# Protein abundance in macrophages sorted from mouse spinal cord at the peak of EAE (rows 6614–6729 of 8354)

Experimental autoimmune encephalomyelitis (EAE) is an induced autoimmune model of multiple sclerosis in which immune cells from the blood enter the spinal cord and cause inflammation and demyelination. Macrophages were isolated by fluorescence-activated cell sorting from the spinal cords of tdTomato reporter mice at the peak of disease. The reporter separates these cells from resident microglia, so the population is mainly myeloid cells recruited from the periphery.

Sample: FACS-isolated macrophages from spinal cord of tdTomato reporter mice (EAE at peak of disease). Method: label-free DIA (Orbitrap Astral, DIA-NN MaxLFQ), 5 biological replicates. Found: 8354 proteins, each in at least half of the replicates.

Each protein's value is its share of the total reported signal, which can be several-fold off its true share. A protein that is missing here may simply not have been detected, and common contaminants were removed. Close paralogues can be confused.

Xrcc5 [P27641] — 1.3 ppm
Slc7a6 [Q8BGK6] — 1.3 ppm
Nhej1 [Q3KNJ2] — 1.3 ppm
Airim [Q499E6] — 1.3 ppm, detected in 4 of 5
Asxl2 [Q8BZ32] — 1.3 ppm
Zmym3 [Q9JLM4] — 1.3 ppm
Gpr18 [Q8K1Z6] — 1.3 ppm, detected in 4 of 5
Serpina3m [Q03734] — 1.3 ppm, detected in 4 of 5
Wrap53 [Q8VC51] — 1.3 ppm
Nfya [P23708] — 1.3 ppm
Fam120c [Q8C3F2] — 1.3 ppm
Znrd2 [P56873] — 1.3 ppm
Nsun6 [Q7TS68] — 1.3 ppm
Ccdc97 [Q9DBT3] — 1.3 ppm
Neu4 [Q8BZL1] — 1.3 ppm, detected in 3 of 5
Q8C708, Transmembrane protein C16orf54 homolog — 1.3 ppm
Ppfia2 [Q8BSS9] — 1.3 ppm
Fmn1 [Q05860] — 1.3 ppm
Dysf [Q9ESD7] — 1.3 ppm
Disc1 [Q811T9] — 1.3 ppm
Eny2 [Q9JIX0] — 1.3 ppm
Hsd3b7 [Q9EQC1] — 1.3 ppm
Clcn6 [O35454] — 1.3 ppm
Smim12 [Q78RX3] — 1.3 ppm
Cdkn2aipnl [Q9D211] — 1.3 ppm, detected in 4 of 5
Slc38a1 [Q8K2P7] — 1.3 ppm
Cisd3 [B1AR13] — 1.3 ppm, detected in 4 of 5
Rwdd4 [Q9CPR1] — 1.3 ppm, detected in 4 of 5
Znf691 [Q3TDE8] — 1.3 ppm, detected in 3 of 5
Il3ra [P26952] — 1.3 ppm
Uimc1 [Q5U5Q9] — 1.3 ppm
Kiaa1671 [Q8BRV5] — 1.3 ppm
Mgll [O35678] — 1.3 ppm, detected in 3 of 5
Atg13 [Q91YI1] — 1.3 ppm
Lipt2 [Q9D009] — 1.3 ppm
Trdmt1 [O55055] — 1.3 ppm
Foxred2 [Q3USW5] — 1.3 ppm
Stard10 [Q9JMD3] — 1.3 ppm
Nob1 [Q8BW10] — 1.3 ppm
Shcbp1 [Q9Z179] — 1.3 ppm
Creb5 [Q8K1L0] — 1.3 ppm
Arap3 [Q8R5G7] — 1.3 ppm
Acvr1 [P37172] — 1.3 ppm
Shpk [Q9D5J6] — 1.3 ppm
Mapda [Q80SY6] — 1.3 ppm
Ank1 [Q02357] — 1.3 ppm
Hycc2 [Q8C729] — 1.3 ppm
Taok2 [Q6ZQ29] — 1.3 ppm
Rbl1 [Q64701] — 1.3 ppm
Tmem185b [Q8R3R5] — 1.3 ppm, detected in 4 of 5
Foxk2 [Q3UCQ1] — 1.3 ppm
Cptp [Q8BS40] — 1.3 ppm
Q3TTL0, Uncharacterized protein C3orf38 homolog — 1.3 ppm
Slc7a10 [P63115] — 1.3 ppm
Atg10 [Q8R1P4] — 1.3 ppm
Gabarapl1 [Q8R3R8] — 1.3 ppm
Chtf18 [Q8BIW9] — 1.3 ppm
Bad [Q61337] — 1.3 ppm
Ndrg4 [Q8BTG7] — 1.3 ppm
Commd8 [Q9CZG3] — 1.3 ppm, detected in 4 of 5
Herpud2 [Q9JJC9] — 1.3 ppm
Cpeb4 [Q7TN98] — 1.2 ppm
Ncaph2 [Q8BSP2] — 1.2 ppm
Fgl2 [P12804] — 1.2 ppm
Zbtb20 [Q8K0L9] — 1.2 ppm
Irf7 [P70434] — 1.2 ppm
Uvssa [Q9D479] — 1.2 ppm
Grsf1 [Q8C5Q4] — 1.2 ppm
Styx [Q60969] — 1.2 ppm, detected in 3 of 5
Chi3l1 [Q61362] — 1.2 ppm
Arl2bp [Q9D385] — 1.2 ppm
Gpx7 [Q99LJ6] — 1.2 ppm
Fam136a [Q9CR98] — 1.2 ppm
Nek1 [P51954] — 1.2 ppm
Tssc4 [Q9JHE7] — 1.2 ppm
Mrpl57 [Q9CQF8] — 1.2 ppm, detected in 4 of 5
Dohh [Q99LN9] — 1.2 ppm
Mapk13 [Q9Z1B7] — 1.2 ppm
Cenpq [Q9CPQ5] — 1.2 ppm
Def8 [Q99J78] — 1.2 ppm
Znf687 [Q9D2D7] — 1.2 ppm
C2cd2 [E9Q3C1] — 1.2 ppm
Pde4dip [Q80YT7] — 1.2 ppm
Inpp4b [Q6P1Y8] — 1.2 ppm, detected in 4 of 5
Tank [P70347] — 1.2 ppm
Bag2 [Q91YN9] — 1.2 ppm, detected in 4 of 5
Taf9 [Q8VI33] — 1.2 ppm
Septin4 [P28661] — 1.2 ppm
Eef2kmt [Q3UZW7] — 1.2 ppm
Borcs8 [Q9D6Y4] — 1.2 ppm, detected in 4 of 5
Dao [P18894] — 1.2 ppm
Map3k11 [Q80XI6] — 1.2 ppm
Entpd7 [Q3TCT4] — 1.2 ppm
Fosl2 [P47930] — 1.2 ppm
Znhit6 [Q3UFB2] — 1.2 ppm
Clec4d [Q9Z2H6] — 1.2 ppm, detected in 4 of 5
Rad54l2 [Q99NG0] — 1.2 ppm
Cep128 [Q8BI22] — 1.2 ppm
Znf512b [Q6PHP4] — 1.2 ppm, detected in 4 of 5
Mkrn2 [Q9ERV1] — 1.2 ppm, detected in 4 of 5
Ucp2 [P70406] — 1.2 ppm
Ankh [Q9JHZ2] — 1.2 ppm
Stab1 [Q8R4Y4] — 1.2 ppm
Galnt6 [Q8C7U7] — 1.2 ppm
Phf1 [Q9Z1B8] — 1.2 ppm
Cand2 [Q6ZQ73] — 1.2 ppm
Ccl5 [P30882] — 1.2 ppm
Ndufaf6 [A2AIL4] — 1.2 ppm
Scoc [Q78YZ6] — 1.2 ppm, detected in 3 of 5
Wac [Q924H7] — 1.2 ppm
Kmt5a [Q2YDW7] — 1.2 ppm
Susd3 [Q9D176] — 1.2 ppm, detected in 4 of 5
Rnf180 [Q3U827] — 1.2 ppm, detected in 4 of 5
Pter [Q60866] — 1.2 ppm
Cpe [Q00493] — 1.2 ppm
Bloc1s6 [Q9R0C0] — 1.2 ppm, detected in 3 of 5